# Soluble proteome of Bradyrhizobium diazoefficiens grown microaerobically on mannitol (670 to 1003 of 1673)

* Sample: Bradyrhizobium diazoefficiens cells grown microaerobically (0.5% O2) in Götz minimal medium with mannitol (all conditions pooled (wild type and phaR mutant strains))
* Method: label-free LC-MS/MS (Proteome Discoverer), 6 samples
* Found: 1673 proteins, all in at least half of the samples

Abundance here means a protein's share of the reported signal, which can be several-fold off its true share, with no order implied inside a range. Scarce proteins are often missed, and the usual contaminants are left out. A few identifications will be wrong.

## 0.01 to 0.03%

| Gene name | Protein |
| --- | --- |
| aidB | Acyl CoA dehydrogenase |
| alr | Alanine racemase |
| aroB | 3-dehydroquinate synthase |
| aroC | Chorismate synthase |
| atpH | ATP synthase subunit delta |
| bll0113 | ABC transporter substrate-binding protein |
| bll0125 | Bll0125 protein |
| bll0144 | Substrate-binding protein |
| bll0156 | Bll0156 protein |
| bll0198 | Amidase |
| bll0344 | Bll0344 protein |
| bll0526 | Bll0526 protein |
| bll0620 | Two-component response regulator |
| bll0623 | Pyridoxal phosphate homeostasis protein |
| bll0766 | Bll0766 protein |
| bll0837 | Bll0837 protein |
| bll0888 | Bll0888 protein |
| bll0942 | Bll0942 protein |
| bll1016 | Bll1016 protein |
| bll1030 | Two-component hybrid sensor and regulator |
| bll1127 | Bll1127 protein |
| bll1129 | Bll1129 protein |
| bll1295 | Bll1295 protein |
| bll1368 | Bll1368 protein |
| bll1398 | Bll1398 protein |
| bll2229 | Bll2229 protein |
| bll2304 | Bll2304 protein |
| bll2431 | Bll2431 protein |
| bll2497 | Bll2497 protein |
| bll2569 | FAD dependent oxidoreductase |
| bll2590 | Bll2590 protein |
| bll2817 | Gluconolactonase |
| bll2910 | Class III aminotransferase |
| bll2914 | Bll2914 protein |
| bll2965 | Bll2965 protein |
| bll3033 | Bll3033 protein |
| bll3115 | Bll3115 protein |
| bll3117 | Putative thymidine phosphorylase |
| bll3142 | Bll3142 protein |
| bll3286 | ABC transporter substrate-binding protein |
| bll3808 | 3-oxoacyl-(Acyl-carrier-protein) synthase II |
| bll4101 | Bll4101 protein |
| bll4293 | Bll4293 protein |
| bll4432 | Bll4432 protein |
| bll4514 | Bll4514 protein |
| bll4572 | Bll4572 protein |
| bll4678 | Bll4678 protein |
| bll4707 | Bll4707 protein |
| bll4754 | Glycosyl hydrolase |
| bll4787 | Bll4787 protein |
| bll5076 | Porin |
| bll5249 | Oxidoreductase |
| bll5315 | Bll5315 protein |
| bll5360 | Beta-lactamase |
| bll5494 | Bll5494 protein |
| bll5514 | Bll5514 protein |
| bll5555 | Bll5555 protein |
| bll5709 | Bll5709 protein |
| bll5772 | Bll5772 protein |
| bll5835 | Bll5835 protein |
| bll5917 | DegT/DnrJ/EryC1/StrS family protein |
| bll6068 | Bll6068 protein |
| bll6080 | Bll6080 protein |
| bll6088 | Bll6088 protein |
| bll6093 | Bll6093 protein |
| bll6096 | Bll6096 protein |
| bll6147 | Bll6147 protein |
| bll6163 | Bll6163 protein |
| bll6164 | Bll6164 protein |
| bll6220 | Bll6220 protein |
| bll6322 | Aldehyde dehydrogenase |
| bll6479 | ABC transporter substrate-binding protein |
| bll6481 | ABC transporter substrate-binding protein |
| bll6502 | Bll6502 protein |
| bll6599 | D-alanine--D-alanine ligase |
| bll6606 | Bll6606 protein |
| bll6614 | Bll6614 protein |
| bll6697 | Bll6697 protein |
| bll6714 | Bll6714 protein |
| bll6901 | Bll6901 protein |
| bll7160 | Bll7160 protein |
| bll7178 | Bll7178 protein |
| bll7304 | Bll7304 protein |
| bll7367 | Acetyl-coenzyme A synthetase |
| bll7374 | DNA-binding stress response protein Dps family |
| bll7569 | Bll7569 protein |
| bll7606 | Oxidoreductase |
| bll7793 | Bll7793 protein |
| bll7863 | Bll7863 protein |
| bll7864 | Bll7864 protein |
| bll7917 | Bll7917 protein |
| bll7921 | ABC transporter substrate-binding protein |
| bll7927 | Bll7927 protein |
| bll7965 | D-3-phosphoglycerate dehydrogenase |
| bll7966 | Bll7966 protein |
| bll7981 | Bll7981 protein |
| blr0140 | Blr0140 protein |
| blr0211 | Amidohydrolase |
| blr0227 | Blr0227 protein |
| blr0335 | Blr0335 protein |
| blr0353 | Blr0353 protein |
| blr0354 | Blr0354 protein |
| blr0369 | Blr0369 protein |
| blr0463 | Acetyltransferase |
| blr0569 | Blr0569 protein |
| blr0589 | 2-dehydropantoate 2-reductase |
| blr0866 | Blr0866 protein |
| blr0867 | Blr0867 protein |
| blr0983 | Glutathione S-transferase family protein |
| blr1022 | Blr1022 protein |
| blr1123 | ABC transporter sugar-binding protein |
| blr1147 | Blr1147 protein |
| blr1242 | Blr1242 protein |
| blr1248 | Blr1248 protein |
| blr1259 | dTTP/UTP pyrophosphatase |
| blr1266 | Blr1266 protein |
| blr1534 | Probable transcriptional regulatory protein blr1534 |
| blr2191 | Blr2191 protein |
| blr2269 | ABC transporter sugar-binding protein |
| blr2303 | Immunogenic protein |
| blr2306 | Blr2306 protein |
| blr2317 | Formate dehydrogenase alpha subunit |
| blr2406 | Blr2406 protein |
| blr2510 | Blr2510 protein |
| blr2525 | Blr2525 protein |
| blr2799 | Dioxygenase |
| blr2898 | Blr2898 protein |
| blr2928 | Oxidoreductase |
| blr2930 | Blr2930 protein |
| blr2961 | Blr2961 protein |
| blr2974 | Dehydratase |
| blr3121 | Two-component response regulator |
| blr3130 | Periplasmic serine endoprotease DegP-like |
| blr3131 | Two-component response regulator |
| blr3206 | Aldose 1-epimerase |
| blr3207 | Blr3207 protein |
| blr3224 | ABC transporter ATP-binding protein |
| blr3333 | D-hydantoinase |
| blr3547 | ABC transporter substrate-binding protein |
| blr3792 | 2-isopropylmalate synthase |
| blr3849 | Blr3849 protein |
| blr3859 | Blr3859 protein |
| blr4222 | Blr4222 protein |
| blr4309 | Blr4309 protein |
| blr4410 | Cold shock protein |
| blr4513 | Blr4513 protein |
| blr4558 | Blr4558 protein |
| blr4797 | Blr4797 protein |
| blr5429 | Blr5429 protein |
| blr5430 | Blr5430 protein |
| blr5444 | Blr5444 protein |
| blr5641 | Blr5641 protein |
| blr5730 | Blr5730 protein |
| blr5748 | Blr5748 protein |
| blr5765 | Blr5765 protein |
| blr5868 | Blr5868 protein |
| blr5970 | Blr5970 protein |
| blr5992 | Blr5992 protein |
| blr6029 | Blr6029 protein |
| blr6084 | BEC protein |
| blr6188 | Blr6188 protein |
| blr6230 | Blr6230 protein |
| blr6244 | Hydrolase |
| blr6447 | ABC transporter ATP-binding protein |
| blr6584 | Blr6584 protein |
| blr6667 | Blr6667 protein |
| blr6742 | Blr6742 protein |
| blr6759 | 6-phosphogluconate dehydrogenase |
| blr6763 | Blr6763 protein |
| blr7006 | Blr7006 protein |
| blr7061 | Blr7061 protein |
| blr7063 | Blr7063 protein |
| blr7243 | Blr7243 protein |
| blr7246 | Blr7246 protein |
| blr7247 | Hypothetical cytosolic protein |
| blr7484 | Hypothetical zinc protease |
| blr7602 | Blr7602 protein |
| blr7762 | Homospermidine synthase |
| blr7806 | Blr7806 protein |
| blr7815 | Blr7815 protein |
| blr7828 | Blr7828 protein |
| blr7830 | Hydroxypyruvate reductase |
| blr7839 | Blr7839 protein |
| blr7900 | Blr7900 protein |
| blr8121 | Blr8121 protein |
| blr8123 | MutT/nudix family protein |
| blr8125 | Transcriptional regulatory protein |
| blr8144 | Two-component response regulator |
| bsr6520 | Bsr6520 protein |
| cah | Carbonic anhydrase |
| cbbT | Transketolase |
| cinA | Competence-damage associated protein |
| cobL | Precorrin-6y methyltransferase |
| cobS | Cobalt insertion protein |
| cycA | Cytochrome c-550 |
| cysQ | 3'(2'),5'-bisphosphate nucleotidase CysQ |
| dgoK | 2-dehydro-3-deoxygalactonate kinase |
| dhlB | 2-haloalkanoic acid dehalogenase |
| dnaJ | Molecular chaperone DnaJ family |
| efp | Elongation factor P |
| ephA | Epoxide hydrolase |
| era | GTPase Era |
| exaA | ExaA protein |
| fabG | 3-oxoacyl-(Acyl-carrier protein) reductase |
| fabZ | 3-hydroxyacyl-[acyl-carrier-protein] dehydratase FabZ |
| fad | Enoyl-CoA hydratase |
| fadD | Long-chain-fatty-acid-CoA ligase |
| fdhD | Sulfur carrier protein FdhD |
| folD | Bifunctional protein FolD |
| ftsY | Signal recognition particle receptor FtsY |
| fur | Ferric uptake regulation protein |
| glnK | Nitrogen regulatory protein PII |
| glyQ | Glycine--tRNA ligase alpha subunit |
| gmd | GDP-mannose 4,6-dehydratase |
| gpt | Xanthine-guanine phosphoribosyltransferase |
| gshA | Glutamate--cysteine ligase |
| hemB | Delta-aminolevulinic acid dehydratase |
| hisA | 1-(5-phosphoribosyl)-5-[(5-phosphoribosylamino)methylideneamino] imidazole-4-carboxamide isomerase |
| hisF | Imidazole glycerol phosphate synthase subunit HisF |
| hmgA | Homogentisate 1,2-dioxygenase |
| hom | Homoserine dehydrogenase |
| hupV | HupV protein |
| hutU | Urocanate hydratase |
| iivG | Acetolactate synthase large subunit |
| ilvD | Dihydroxy-acid dehydratase |
| ispE | 4-diphosphocytidyl-2-C-methyl-D-erythritol kinase |
| ispH2 | 4-hydroxy-3-methylbut-2-enyl diphosphate reductase 2 |
| kdsA | 2-dehydro-3-deoxyphosphooctonate aldolase |
| ligA | DNA ligase |
| mccB | 3-methylcrotonoyl-CoA carboxylase beta subunit |
| mgpS | ATP-dependent helicase |
| mtnA | Methylthioribose-1-phosphate isomerase |
| murC | UDP-N-acetylmuramate--L-alanine ligase |
| mxaF' | Methanol dehydrogenase large subunit-like protein |
| nodN | Nodulation protein N |
| nosZ | Nitrous-oxide reductase |
| ntrC | DNA-binding transcriptional regulator NtrC |
| nuoD | NADH-quinone oxidoreductase subunit D |
| nusG | Transcription termination/antitermination protein NusG |
| pal | Peptidoglycan-associated protein |
| pcaD | B-ketoadipate enol-lactone hydrolase |
| pdhA | Pyruvate dehydrogenase E1 component subunit alpha |
| pdxA | 4-hydroxythreonine-4-phosphate dehydrogenase |
| pdxH | Pyridoxine/pyridoxamine 5'-phosphate oxidase |
| pheA | Prephenate dehydratase |
| phoH | Phosphate starvation inducible protein |
| pncB | Nicotinate phosphoribosyltransferase |
| poxB | Pyruvate oxidase |
| ppa | Inorganic pyrophosphatase |
| pqqC | Pyrroloquinoline-quinone synthase |
| proC | Pyrroline-5-carboxylate reductase |
| recA | Protein RecA |
| ribH1 | 6,7-dimethyl-8-ribityllumazine synthase 1 |
| rimO | Ribosomal protein uS12 methylthiotransferase RimO |
| rplL | Large ribosomal subunit protein bL12 |
| rplV | Large ribosomal subunit protein uL22 |
| rpmB | Large ribosomal subunit protein bL28 |
| rpsC | Small ribosomal subunit protein uS3 |
| rpsE | Small ribosomal subunit protein uS5 |
| rpsL | Small ribosomal subunit protein uS12 |
| rpsO | Small ribosomal subunit protein uS15 |
| rpsR | Small ribosomal subunit protein bS18 |
| secB | Protein-export protein SecB |
| sun | SUN protein |
| tcsR | Two-component response regulator |
| thiD | Phosphomethylpyrimidine kinase |
| thiE | Thiamine-phosphate synthase |
| thiG | Thiazole synthase |
| topA | DNA topoisomerase 1 |
| trpA | Tryptophan synthase alpha chain |
| trxA | Thioredoxin |
| trxB | Thioredoxin reductase |
| tyrS | Tyrosine--tRNA ligase |
| uxuA | Mannonate dehydratase |
| xylA | Xylose isomerase |

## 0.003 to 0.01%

| Gene | Description |
| --- | --- |
| acpP | Acyl carrier protein |
| argD2 | Acetylornithine aminotransferase 2 |
| bll0128 | Bll0128 protein |
| bll0427 | Bll0427 protein |
| bll1202 | Bll1202 protein |
| bll1230 | 3-oxoacyl-[acyl-carrier-protein] reductase |
| bll1491 | Bll1491 protein |
| bll1567 | Bll1567 protein |
| bll3359 | Bll3359 protein |
| bll4303 | Bll4303 protein |
| bll4367 | Bll4367 protein |
| bll4645 | Bll4645 protein |
| bll5266 | Oxaloacetate decarboxylase |
| bll5352 | Bll5352 protein |
| bll5551 | Bll5551 protein |
| bll5696 | Bll5696 protein |
| bll7344 | Bll7344 protein |
| bll7955 | Enoyl-CoA hydratase/isomerase |
| blr0135 | Blr0135 protein |
| blr0228 | Blr0228 protein |
| blr0368 | Blr0368 protein |
| blr0588 | 2-hydroxychromene-2-carboxylate isomerase |
| blr2316 | Blr2316 protein |
| blr2982 | Blr2982 protein |
| blr3650 | Blr3650 protein |
| blr4261 | Blr4261 protein |
| blr4340 | Blr4340 protein |
| blr4414 | Blr4414 protein |
| blr4566 | Blr4566 protein |
| blr4657 | Beta-glucosidase |
| blr5499 | tRNA/rRNA metyltransferase |
| blr5678 | Blr5678 protein |
| blr5858 | Blr5858 protein |
| blr5909 | Blr5909 protein |
| blr6070 | Blr6070 protein |
| blr7054 | Blr7054 protein |
| blr7262 | Blr7262 protein |
| blr7346 | Blr7346 protein |
| blr7868 | ABC transporter substrate-binding protein |
| blr7922 | ABC transporter substrate-binding protein |
| blr8151 | Blr8151 protein |
| dksA | RNA polymerase-binding transcription factor DksA |
| fixL | Sensor protein FixL |
| glgP | Alpha-1,4 glucan phosphorylase |
| hisZ | HisZ protein |
| ilvD3 | Dihydroxy-acid dehydratase 3 |
| map | Methionine aminopeptidase |
| mutA | MutA protein |
| panB3 | 3-methyl-2-oxobutanoate hydroxymethyltransferase 3 |
| pta | Phosphate acetyltransferase |
| ptsP | Phosphoenolpyruvate-protein phosphotransferase |
| purE | N5-carboxyaminoimidazole ribonucleotide mutase |
| regR | Two-component response regulator |
| rlmN | Dual-specificity RNA methyltransferase RlmN |
| rpmD | Large ribosomal subunit protein uL30 |
| sdhB | Succinate dehydrogenase iron-sulfur subunit |
| tam | Trans-aconitate methyltransferase |
| tesB | Acyl-CoA thioesterase II |
| virR | VirR |